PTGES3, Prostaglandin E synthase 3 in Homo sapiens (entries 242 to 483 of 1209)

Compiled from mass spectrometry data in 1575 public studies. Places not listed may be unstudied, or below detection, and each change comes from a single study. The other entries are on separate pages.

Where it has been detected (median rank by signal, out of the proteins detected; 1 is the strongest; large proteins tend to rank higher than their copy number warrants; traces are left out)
- HMC3 cells	no. 410 of 8100 (2 studies, 200 to 620)
- T cells	no. 280 of 3700 (7 studies, 130 to 530)
- THP-1 cells (Homo sapiens with Mycobacterium marinum)	no. 250 of 3100 (1 study)
- HGEK-16 gingival keratinocytes	no. 250 of 3100 (1 study)
- NCI-H23 cells	no. 340 of 5400 (2 studies, 150 to 530)
- Huh7 cells	no. 370 of 6500 (14 studies, middle half 240 to 720)
- U251 cells	no. 340 of 5400 (3 studies, 320 to 770)
- intrahepatic cholangiocarcinoma cell lines	no. 240 of 2700 (1 study)
- melanoma	no. 400 of 7300 (3 studies, 78 to 1500)
- SK-MEL-147 cells	no. 420 of 8000 (1 study)
- air-liquid interface bronchial epithelial cultures (Homo sapiens with Rhinovirus C)	no. 200 of 1900 (1 study)
- MCF7 cells	no. 300 of 4100 (38 studies, middle half 180 to 500)
- umbilical vein endothelial cells	no. 300 of 4100 (6 studies, 140 to 830)
- NCI-H292 cells	no. 210 of 2000 (1 study)
- HPNE cells	no. 330 of 4900 (1 study)
- EA.hy926 cells	no. 420 of 7900 (2 studies, 100 to 740)
- Huh1 cells	no. 360 of 5900 (2 studies, 170 to 560)
- KGN cells	no. 300 of 4100 (3 studies, 230 to 370)
- CD34+ hematopoietic stem/progenitor cells	no. 400 of 7000 (1 study)
- A431/CCKBR cells	no. 280 of 3500 (1 study)
- MNT-1 cells	no. 360 of 5800 (2 studies, 230 to 490)
- ovarian tumor	no. 410 of 7300 (3 studies, 300 to 500)
- low-grade serous ovarian carcinoma cell lines	no. 360 of 5500 (1 study)
- AML blasts	no. 370 of 5800 (2 studies, 150 to 580)
- BT40 cells	no. 330 of 4600 (1 study)
- iPSC-derived microglia	no. 330 of 4800 (4 studies, 260 to 640)
- alveolar type 2 epithelial cells	no. 250 of 2600 (1 study)
- SW620 cells	no. 340 of 5000 (6 studies, 170 to 460)
- MDA-MB-436 cells	no. 200 of 1600 (1 study)
- AC16 cells (Homo sapiens with Severe acute respiratory syndrome coronavirus 2)	no. 320 of 4400 (1 study)
- T-ALL cells	no. 340 of 4800 (2 studies, 170 to 510)
- Capan-2 cells	no. 240 of 2400 (3 studies, 130 to 300)
- SD-1 cells	no. 370 of 5700 (1 study)
- BJ-5ta cells	no. 400 of 6400 (1 study)
- SEM cells	no. 450 of 8100 (1 study)
- cultured adipocytes	no. 390 of 6000 (1 study)
- parietal cortex	no. 300 of 3700 (1 study)
- N/TERT keratinocytes	no. 340 of 4700 (1 study)
- SK-HEP-1 cells	no. 300 of 3600 (1 study)
- RPTEC/TERT1 cells	no. 290 of 3300 (2 studies, 210 to 370)
- cerebral organoids	no. 370 of 5400 (9 studies, middle half 220 to 670)
- T47D cells	no. 330 of 4300 (8 studies, middle half 210 to 680)
- THP-1 macrophages	no. 290 of 3200 (11 studies, middle half 260 to 480)
- cytotrophoblast progenitor cells	no. 270 of 2900 (1 study)
- HPB-ALL cells	no. 290 of 3200 (1 study)
- pluripotent stem cell-derived neurons	no. 320 of 4100 (1 study)
- occipital cortex	no. 310 of 3800 (1 study)
- HGEK-16 gingival keratinocytes (Homo sapiens with Aggregatibacter actinomycetemcomitans)	no. 290 of 3300 (1 study)
- jejunal enterocytes	no. 400 of 6200 (1 study)
- CD4+CCR6+ T cells	no. 360 of 5000 (1 study)
- NCI-H1650 cells	no. 300 of 3300 (1 study)
- Caco-2 cells	no. 340 of 4500 (7 studies, 140 to 1100)
- A549 cells	no. 400 of 6200 (30 studies, middle half 170 to 720)
- T24 cells	no. 340 of 4400 (4 studies, 24 to 450)
- U-937 cells	no. 360 of 4900 (7 studies, 210 to 650)
- PSN1 cells	no. 480 of 8900 (1 study)
- SKM-1 cells	no. 400 of 6000 (1 study)
- H226 cells	no. 290 of 3100 (1 study)
- Mast97 cells	no. 480 of 8700 (1 study)
- A1847 cells	no. 340 of 4400 (1 study)
- HT-1080 cells	no. 350 of 4600 (4 studies, 150 to 920)
- SUP-T1 cells	no. 270 of 2700 (2 studies, 110 to 440)
- limbal epithelial stem cells	no. 340 of 4100 (1 study)
- HaCaT cells (Homo sapiens with Human alphaherpesvirus 1)	no. 400 of 5800 (1 study)
- tumor interstitial fluid	no. 200 of 1400 (2 studies, 190 to 210)
- iPSC-derived myoblasts	no. 400 of 5700 (1 study)
- A549 cells (Homo sapiens with Influenza B virus)	no. 390 of 5300 (1 study)
- mammary xenograft tumor (Homo sapiens with Mus musculus)	no. 480 of 8100 (1 study)
- transplanted colon organoids	no. 370 of 4700 (1 study)
- CFPAC-1 cells	no. 250 of 2200 (2 studies, 210 to 290)
- PC-3 cells	no. 410 of 5800 (10 studies, middle half 320 to 980)
- endometrium	no. 340 of 4000 (1 study)
- MKN cells	no. 260 of 2200 (1 study)
- 1321N1 cells	no. 570 of 11000 (1 study)
- MD55A3 cells	no. 480 of 7700 (1 study)
- naive T cells	no. 400 of 5400 (1 study)
- adipose-derived stem cells	no. 300 of 3100 (1 study)
- astrocytes	no. 350 of 4000 (3 studies, 160 to 1800)
- cardiac organoids	no. 400 of 5200 (2 studies, 300 to 500)
- NT2 cells	no. 430 of 6100 (2 studies, 350 to 510)
- skin organoid epidermis	no. 460 of 7100 (1 study)
- HK-2 cells (Homo sapiens with Severe acute respiratory syndrome coronavirus 2)	no. 360 of 4300 (1 study)
- LGG275 astrocytoma cells	no. 400 of 5300 (1 study)
- cortical neurons	no. 260 of 2200 (1 study)
- A549 cells (Homo sapiens with Severe acute respiratory syndrome coronavirus 2)	no. 350 of 4100 (4 studies, 110 to 1300)
- SK-N-SH cells (Homo sapiens with Severe acute respiratory syndrome coronavirus 2)	no. 380 of 4600 (1 study)
- enteroids	no. 440 of 6300 (1 study)
- B-ALL cells	no. 240 of 1800 (1 study)
- 293T cells	no. 410 of 5400 (2 studies, 260 to 560)
- HL-60 cells	no. 380 of 4500 (6 studies, 130 to 2600)
- jejunal mucosa	no. 460 of 6400 (1 study)
- HPAC cells	no. 280 of 2400 (3 studies, 160 to 330)
- perirhinal cortex	no. 400 of 4900 (1 study)
- LNCaP cells	no. 400 of 5000 (8 studies, middle half 250 to 930)
- 22Rv1 cells	no. 410 of 5100 (9 studies, middle half 210 to 730)
- pelvis	no. 420 of 5400 (1 study)
- hTERT-BJ-5ta fibroblasts	no. 280 of 2300 (1 study)
- MO3.13 cells	no. 290 of 2600 (2 studies, 240 to 350)
- circulating osteoprogenitor cells	no. 310 of 2900 (1 study)
- SK-OV-3 cells	no. 360 of 3900 (5 studies, 160 to 750)
- bone marrow	no. 360 of 3800 (2 studies, 260 to 450)
- SK-N-SH cells (Homo sapiens with Japanese encephalitis virus)	no. 330 of 3200 (1 study)
- memory T cells	no. 430 of 5500 (1 study)
- CA1 region of hippocampus	no. 420 of 5300 (1 study)
- RKO cells	no. 420 of 5200 (9 studies, middle half 350 to 670)
- GAMG cells	no. 490 of 7000 (2 studies, 350 to 620)
- RPE1 cells	no. 360 of 3800 (4 studies, 250 to 420)
- Caki-1 cells	no. 270 of 2200 (3 studies, 150 to 400)
- CD8+ CAR-T cells	no. 470 of 6400 (1 study)
- WM239A cells	no. 500 of 7200 (1 study)
- lentoid bodies	no. 550 of 8700 (1 study)
- 143B cells	no. 400 of 4500 (1 study)
- RMG-1 cells	no. 300 of 2500 (1 study)
- bone marrow plasma cells	no. 420 of 4900 (2 studies, 270 to 570)
- SK-MEL-239 cells	no. 410 of 4700 (1 study)
- A-498 cells	no. 440 of 5300 (2 studies, 250 to 620)
- entorhinal cortex	no. 420 of 4800 (1 study)
- mammary epithelial and breast cancer cell lines	no. 400 of 4300 (1 study)
- SK-N-SH cells (Homo sapiens with West Nile virus)	no. 340 of 3200 (1 study)
- pericytes (Homo sapiens with Severe acute respiratory syndrome coronavirus 2)	no. 490 of 6500 (1 study)
- induced neurons	no. 470 of 5900 (5 studies, 170 to 2500)
- dermal lymphatic endothelial cells	no. 420 of 4600 (1 study)
- SCC-25 cells	no. 350 of 3300 (1 study)
- iPSC-derived cardiomyocyte differentiation culture	no. 400 of 4400 (1 study)
- microglia	no. 520 of 7200 (1 study)
- medulloblastoma	no. 540 of 7700 (2 studies, 340 to 750)
- differentiated SH-SY5Y cells	no. 230 of 1300 (1 study)
- 293T cells (Homo sapiens with Severe acute respiratory syndrome coronavirus 2)	no. 540 of 7600 (1 study)
- keratinocytes	no. 400 of 4100 (6 studies, 150 to 1100)
- AC16 cells	no. 510 of 6500 (2 studies, 210 to 800)
- ovary	no. 380 of 3600 (2 studies, 200 to 550)
- frontal lobe	no. 340 of 3000 (1 study)
- teratoma	no. 370 of 3400 (1 study)
- colon goblet cells	no. 520 of 6800 (1 study)
- colorectal tumor	no. 400 of 4000 (5 studies, 170 to 710)
- vertebra	no. 490 of 5700 (1 study)
- ovarian clear cell carcinoma cells	no. 500 of 6100 (1 study)
- substantia nigra	no. 370 of 3200 (2 studies, 320 to 420)
- SKOV3-IP1 cells	no. 520 of 6300 (1 study)
- pericytes (Homo sapiens with Human immunodeficiency virus 1 with Severe acute respiratory syndrome coronavirus 2)	no. 520 of 6500 (1 study)
- aortic smooth muscle cells	no. 480 of 5300 (1 study)
- DKFZ-BT40 cells	no. 500 of 5600 (1 study)
- H4 cells	no. 480 of 5100 (1 study)
- thymus	no. 370 of 3100 (1 study)
- BLM cells	no. 580 of 7700 (1 study)
- T-REx-293 cells	no. 560 of 7100 (2 studies, 540 to 580)
- neuroblastoma cells	no. 260 of 1600 (3 studies, 160 to 280)
- nasal epithelium ALI culture	no. 440 of 4300 (1 study)
- iPSC-derived endothelial cells	no. 550 of 6700 (1 study)
- SK-MEL-28 cells	no. 560 of 7000 (2 studies, 480 to 650)
- SW480 and SW620 cells	no. 410 of 3700 (1 study)
- Hs 766T cells	no. 330 of 2400 (2 studies, 300 to 370)
- MelJuSo cells	no. 480 of 5000 (2 studies, 110 to 850)
- B cells	no. 370 of 2900 (3 studies, 210 to 2500)
- lung airway cells	no. 260 of 1500 (1 study)
- SCC61 cells	no. 400 of 3300 (1 study)
- low-density neutrophils	no. 390 of 3200 (1 study)
- SW1463 cells	no. 640 of 8600 (1 study)
- macrophages	no. 420 of 3600 (2 studies, 140 to 700)
- HBEC3-KT cells	no. 470 of 4600 (1 study)
- Calu-3 cells (Homo sapiens with Severe acute respiratory syndrome coronavirus 2)	no. 600 of 7400 (4 studies, 110 to 1600)
- colon organoids	no. 400 of 3300 (3 studies, 130 to 1100)
- KG-1a cells	no. 540 of 6000 (1 study)
- NUGC cells	no. 330 of 2200 (1 study)
- CD8+ T cells	no. 340 of 2400 (4 studies, 120 to 1500)
- reticulocytes	no. 240 of 1200 (1 study)
- MDA-MB-231 cells	no. 460 of 4200 (39 studies, middle half 240 to 690)
- pancreatic stellate cells	no. 360 of 2600 (2 studies, 190 to 540)
- oral squamous cell carcinoma	no. 480 of 4600 (1 study)
- intestinal epithelial cell monolayers	no. 530 of 5500 (1 study)
- NCI-H1975 cells	no. 530 of 5500 (2 studies, 420 to 650)
- MOLM-13 cells	no. 500 of 4800 (4 studies, 340 to 700)
- GP2d cells	no. 570 of 6200 (1 study)
- naive B cells	no. 420 of 3300 (2 studies, 380 to 460)
- iPSC-derived cardiac cells	no. 600 of 6800 (1 study)
- Huh7 cells (Homo sapiens with Severe acute respiratory syndrome coronavirus 2)	no. 560 of 5900 (2 studies, 270 to 840)
- C-33 A cells	no. 270 of 1400 (1 study)
- monocyte-derived dendritic cells	no. 340 of 2100 (1 study)
- iPSC-derived neural cells	no. 660 of 8300 (1 study)
- temporal lobe	no. 450 of 3800 (1 study)
- SaOS-2 cells	no. 540 of 5400 (2 studies, 530 to 550)
- WPMY-1 cells	no. 410 of 3100 (1 study)
- lung	no. 420 of 3200 (10 studies, middle half 360 to 590)
- peripheral blood leukemia cells	no. 560 of 5600 (3 studies, 400 to 620)
- SK-N-SH cells	no. 430 of 3300 (1 study)
- VCaP cells	no. 590 of 6300 (2 studies, 110 to 1100)
- low-grade serous ovarian cancer cells	no. 430 of 3400 (1 study)
- hippocampus	no. 480 of 4100 (4 studies, 360 to 1300)
- motor cortex	no. 410 of 3000 (1 study)
- umbilical cord blood	no. 350 of 2200 (1 study)
- U1 cells (Homo sapiens with Human immunodeficiency virus 1)	no. 600 of 6400 (1 study)
- primary hepatocytes	no. 530 of 4900 (3 studies, 460 to 650)
- hCMEC/D3 cells	no. 560 of 5500 (2 studies, 170 to 950)
- thoracic aorta	no. 620 of 6800 (1 study)
- HaCaT cells	no. 360 of 2300 (10 studies, middle half 320 to 430)
- dental pulp stem cells	no. 500 of 4400 (1 study)
- A673 cells	no. 590 of 5900 (2 studies, 380 to 800)
- pancreatic tumor	no. 550 of 5100 (4 studies, 320 to 1200)
- mesangial cells	no. 630 of 6800 (1 study)
- iPSC-derived macrophages	no. 520 of 4500 (4 studies, 280 to 810)
- vertebra bone marrow	no. 570 of 5400 (1 study)
- liver metastasis	no. 650 of 7000 (1 study)
- amniotic fluid cells	no. 400 of 2700 (1 study)
- cardiac microtissue	no. 450 of 3300 (1 study)
- OSU-CLL cells	no. 230 of 840 (1 study)
- dermal fibroblasts	no. 570 of 5300 (10 studies, middle half 440 to 910)
- colorectal adenoma	no. 560 of 5200 (2 studies, 490 to 640)
- bronchoalveolar lavage fluid	no. 350 of 2000 (3 studies, 160 to 740)
- liver sinusoidal endothelial cells	no. 650 of 6800 (1 study)
- ocular surface	no. 320 of 1600 (1 study)
- sperm	no. 400 of 2600 (9 studies, middle half 340 to 700)
- Ewing sarcoma xenograft tumors (Homo sapiens with Mus musculus)	no. 590 of 5600 (1 study)
- neural stem cell spheroids	no. 410 of 2600 (1 study)
- H292 cells	no. 330 of 1700 (1 study)
- U2OS cells	no. 550 of 4800 (18 studies, middle half 360 to 860)
- SW1990 cells	no. 670 of 7000 (1 study)
- H9 embryonic stem cells	no. 540 of 4600 (1 study)
- ovarian carcinoma	no. 540 of 4400 (1 study)
- THP-1 cells (Homo sapiens with Semliki Forest virus)	no. 580 of 4900 (1 study)
- SF188 cells	no. 430 of 2800 (1 study)
- high-grade glioma	no. 480 of 3500 (2 studies, 370 to 590)
- ARPE-19 cells	no. 670 of 6600 (2 studies, 170 to 1200)
- foreskin fibroblasts	no. 450 of 3000 (3 studies, 440 to 1400)
- SiHa cells (Homo sapiens with Human papillomavirus type 16)	no. 520 of 3900 (1 study)
- CD34+ bone marrow cells	no. 530 of 4100 (1 study)
- OKF6/TERT1 cells	no. 540 of 4100 (1 study)
- monocyte-derived macrophages	no. 550 of 4300 (9 studies, middle half 440 to 660)
- MDA-MB-231-LM2 cells	no. 630 of 5600 (1 study)
- bronchial epithelial cells (Homo sapiens with Severe acute respiratory syndrome coronavirus 2)	no. 610 of 5400 (1 study)
- nasal epithelium ALI culture (Homo sapiens with Severe acute respiratory syndrome coronavirus 2)	no. 550 of 4300 (1 study)
- medulloblastoma tumor	no. 770 of 8300 (1 study)
- SeAx cells	no. 500 of 3500 (1 study)
- RERF-LC-KJ cells	no. 490 of 3300 (1 study)
- tumor-associated macrophages	no. 580 of 4700 (2 studies, 450 to 720)
- retina	no. 550 of 4100 (2 studies, 420 to 680)
- SiHa cells	no. 330 of 1400 (1 study)
- dentate gyrus	no. 600 of 4900 (1 study)
- bronchial epithelial cells (Homo sapiens with Severe acute respiratory syndrome-related coronavirus)	no. 640 of 5400 (1 study)
- testicular peritubular cells	no. 440 of 2600 (2 studies, 320 to 550)
- meibomian gland carcinoma cells	no. 530 of 3800 (1 study)
- embryonic stem cells	no. 730 of 7100 (6 studies, 100 to 2000)
- SNU-387 cells	no. 690 of 6300 (2 studies, 590 to 800)